# Mus musculus Ig kappa chain V-III region MOPC 70 (P01656)

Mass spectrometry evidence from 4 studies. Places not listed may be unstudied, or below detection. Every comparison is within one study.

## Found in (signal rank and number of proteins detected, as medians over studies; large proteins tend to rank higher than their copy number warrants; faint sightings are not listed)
- synovial fluid cells — #2000 of 3100 (1 study)

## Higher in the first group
- high-fat diet vs regular chow diet, 3 months — aorta of Ldlr-deficient mice — 5.4× (n=4)
- high-fat diet vs regular chow diet, 6 months — aorta of Ldlr-deficient mice — 5.2× (n=4)
- TLR9 ligand added vs none, in wild-type B cells stimulated with anti-IgM and anti-CD40 — splenic CD23+ B cells from mice, purified and stimulated in vitro — 1.6× (n=4)
- TLR9 ligand added vs none, in Rock1 knockout B cells stimulated with anti-IgM and anti-CD40 — splenic CD23+ B cells from mice, purified and stimulated in vitro — 1.8× (n=4)
- 12 days after Trypanosoma brucei brucei infection vs before infection, in control Black mice — blood plasma of C57BL/6 (Black) mice — 5.8× (n=3)
- 12 days after Trypanosoma brucei brucei infection vs before infection, in haptoglobin-knockout mice — blood plasma of haptoglobin-knockout mice — 9.4× (n=3)